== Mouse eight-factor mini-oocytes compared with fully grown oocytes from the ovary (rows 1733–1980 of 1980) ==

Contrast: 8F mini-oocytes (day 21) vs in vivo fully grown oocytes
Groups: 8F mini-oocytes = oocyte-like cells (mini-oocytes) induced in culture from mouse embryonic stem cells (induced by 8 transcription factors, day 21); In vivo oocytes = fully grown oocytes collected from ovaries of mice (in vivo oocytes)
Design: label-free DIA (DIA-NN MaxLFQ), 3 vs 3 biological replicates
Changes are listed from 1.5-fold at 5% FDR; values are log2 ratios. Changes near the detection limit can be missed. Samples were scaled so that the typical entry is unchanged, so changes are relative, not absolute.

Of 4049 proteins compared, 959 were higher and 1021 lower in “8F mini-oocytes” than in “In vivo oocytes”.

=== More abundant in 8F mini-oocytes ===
symbol	log2_ratio	q
Ppp1r21	+0.8	0.03
Tiprl	+0.8	0.02
Gle1	+0.8	0.02
Nolc1	+0.8	0.01
Unc45a	+0.8	0.007
Cc2d1b	+0.8	0.01
Cap1	+0.8	0.004
Stxbp5	+0.8	0.04
Ubqln2	+0.8	0.02
Znf451	+0.8	0.01
Spcs3	+0.8	0.009
Hnrnpab	+0.8	0.05
U2surp	+0.8	0.009
Rfc4	+0.8	0.01
Trim3	+0.8	0.03
Osbp	+0.8	0.01
Gphn	+0.8	0.02
Nisch	+0.8	0.01
Tpr	+0.8	0.003
Necap1	+0.8	0.01
Smug1	+0.8	0.007
Grb2	+0.8	0.007
Eif3e	+0.8	0.02
Exosc4	+0.8	0.01
Pacs1	+0.8	0.05
Mrpl12	+0.8	0.006
Sf3b4	+0.8	0.02
Akt1	+0.8	0.03
Hspa14	+0.8	0.007
Cars1	+0.8	0.003
Ubr5	+0.8	0.02
Rpl22	+0.8	0.02
Ppp4r2	+0.8	0.03
Stk10	+0.8	0.04
Smg7	+0.8	0.03
Sdc1	+0.8	0.03
Setd3	+0.8	0.01
Agl	+0.8	0.009
Idh3g	+0.8	0.01
Vps4b	+0.8	0.02
Haus2	+0.8	0.03
Safb2	+0.8	0.01
Prkar2a	+0.8	0.007
Usp34	+0.7	0.03
Dtnbp1	+0.7	0.02
Prpf31	+0.7	0.02
Idi1	+0.7	0.03
Sec11c	+0.7	0.009
Cdc23	+0.7	0.01
Sptan1	+0.7	0.005
Exosc9	+0.7	0.04
Dync1li2	+0.7	0.01
Erlec1	+0.7	0.04
Nf2	+0.7	0.01
Rtn4	+0.7	0.02
Mtrex	+0.7	0.04
Hnrnpa3	+0.7	0.006
Armt1	+0.7	0.03
Adh5	+0.7	0.02
Ap3d1	+0.7	0.01
Tefm	+0.7	0.02
Ndufs2	+0.7	0.03
Fkbp5	+0.7	0.01
Lipt2	+0.7	0.01
Vps25	+0.7	0.02
Kars1	+0.7	0.01
Rangap1	+0.7	0.01
Rbck1	+0.7	0.02
Tjp2	+0.7	0.03
Metap1d	+0.7	0.02
Meak7	+0.7	0.003
Cep72	+0.7	0.03
Chid1	+0.7	0.007
Acadl	+0.7	0.02
Vps41	+0.7	0.01
Anks1a	+0.7	0.01
Polr1a	+0.7	0.03
Cert1	+0.7	0.02
Rfc5	+0.7	0.01
Rps7	+0.7	0.02
Rps4x	+0.7	0.009
Wdr7	+0.7	0.01
Itm2b	+0.7	0.03
Rabl6	+0.7	0.04
Bcap31	+0.7	0.02
Farsa	+0.7	0.01
Hdhd2	+0.7	0.006
Heatr5a	+0.7	0.02
Fasn	+0.7	0.007
Actn4	+0.7	0.04
Appl1	+0.7	0.009
Fkbp2	+0.7	0.03
Stambp	+0.7	0.04
Ppp6c	+0.7	0.01
Adsl	+0.7	0.01
Coro7	+0.7	0.03
Dmxl2	+0.7	0.01
Gpx4	+0.7	0.05
Naa15	+0.7	0.02
Tmem126a	+0.7	0.02
Ndufa10	+0.7	0.03
Triap1	+0.7	0.02
Ctsd	+0.7	0.05
Rbfox2	+0.7	0.01
Cul3	+0.7	0.005
Mycbp	+0.7	0.03
Kdm1b	+0.7	0.02
Iqgap1	+0.7	0.005
Esyt1	+0.7	0.03
Parp4	+0.7	0.01
Nos1	+0.7	0.009
Hadh	+0.6	0.03
Snrnp40	+0.6	0.02
Dcp1a	+0.6	0.03
Dnm2	+0.6	0.02
Hnrnpul2	+0.6	0.02
Strn3	+0.6	0.01
Dhx9	+0.6	0.03
Lmna	+0.6	0.04
Snrnp200	+0.6	0.009
Spg21	+0.6	0.04
Washc5	+0.6	0.04
Crkl	+0.6	0.009
Akap12	+0.6	0.007
Yars2	+0.6	0.01
Cryz	+0.6	0.01
Unk	+0.6	0.05
Kpna6	+0.6	0.01
Myh10	+0.6	0.01
Exosc5	+0.6	0.03
Oxsr1	+0.6	0.02
Rpsa	+0.6	0.02
Psmd6	+0.6	0.03
Stx6	+0.6	0.02
Pygb	+0.6	0.01
Acad9	+0.6	0.02
Huwe1	+0.6	0.008
Pdap1	+0.6	0.01
Ppa2	+0.6	0.03
Hsp90ab1	+0.6	0.04
Sccpdh	+0.6	0.04
Syncrip	+0.6	0.04
Pmm2	+0.6	0.02
Sdhb	+0.6	0.03

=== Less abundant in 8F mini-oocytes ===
gene	log2_ratio	q
Sytl4	-0.8	0.03
Rflna	-0.8	0.05
Hyou1	-0.8	0.01
Adk	-0.8	0.04
Fry	-0.8	0.02
Med1	-0.7	0.02
Rrm1	-0.7	0.008
Ap1b1	-0.7	0.005
Rabggtb	-0.7	0.009
Exoc1	-0.7	0.009
Psma5	-0.7	0.009
Ndel1	-0.7	0.02
Hspa8	-0.7	0.01
Lrrc8e	-0.7	0.03
Psme4	-0.7	0.008
Fbxo38	-0.7	0.02
Tdp1	-0.7	0.02
Eif3k	-0.7	0.05
Pdia6	-0.7	0.004
Dop1a	-0.7	0.006
Usp35	-0.7	0.008
Rhot2	-0.7	0.01
Rab3il1	-0.7	0.01
Mthfd1	-0.7	0.01
Usp24	-0.7	0.02
Tsc22d4	-0.7	0.03
Cog1	-0.7	0.05
Pole	-0.7	0.04
Rab32	-0.7	0.008
Csnk1e	-0.7	0.04
Eno1	-0.7	0.008
Maea	-0.7	0.05
Dnajc7	-0.7	0.03
Usp9x	-0.7	0.004
Fnbp1l	-0.7	0.02
Uggt1	-0.7	0.04
Ddx41	-0.7	0.01
Pfkl	-0.7	0.05
Tomm34	-0.7	0.007
Ubl7	-0.7	0.05
Copb2	-0.7	0.02
Pex3	-0.7	0.008
Snx9	-0.7	0.01
Dnaja1	-0.7	0.009
Trim32	-0.7	0.02
Hm13	-0.7	0.03
Jak1	-0.7	0.01
Pi4k2a	-0.7	0.01
Abcb9	-0.7	0.008
Hdhd3	-0.7	0.03
Gdi2	-0.7	0.01
Eea1	-0.7	0.009
Amacr	-0.7	0.02
Pex1	-0.7	0.008
Clpb	-0.7	0.01
Sgsm2	-0.7	0.05
Ddx3x	-0.7	0.005
Hsph1	-0.7	0.03
Cyb5r3	-0.7	0.04
Vac14	-0.7	0.01
Vta1	-0.7	0.01
Nudt2	-0.7	0.04
Arhgap1	-0.7	0.03
Rabep2	-0.7	0.03
Flcn	-0.7	0.03
Kiaa1328	-0.7	0.03
RtcA	-0.7	0.02
Gpaa1	-0.7	0.03
Rwdd1	-0.7	0.02
Cd47	-0.7	0.03
Atp6ap2	-0.6	0.02
Adam17	-0.6	0.02
Gstp2	-0.6	0.02
Hsbp1	-0.6	0.05
Mul1	-0.6	0.03
Heatr5b	-0.6	0.01
Cdc42	-0.6	0.02
Tnip1	-0.6	0.02
Golph3l	-0.6	0.01
Ufsp2	-0.6	0.02
Svip	-0.6	0.05
Pi4k2b	-0.6	0.02
Rab22a	-0.6	0.02
Fut11	-0.6	0.04
Nup205	-0.6	0.04
Hdlbp	-0.6	0.008
Synj1	-0.6	0.03
Faah	-0.6	0.02
Med15	-0.6	0.05
Caprin2	-0.6	0.04
Anapc7	-0.6	0.03
Stub1	-0.6	0.04
Arhgef16	-0.6	0.02
Ckb	-0.6	0.02
Rab21	-0.6	0.02
Ehd4	-0.6	0.02
Ndufaf5	-0.6	0.03
Tm9sf2	-0.6	0.009
Tln2	-0.6	0.02
Phb1	-0.6	0.04
Me2	-0.6	0.03
Scfd2	-0.6	0.05
Rabggta	-0.6	0.02
Chaf1b	-0.6	0.05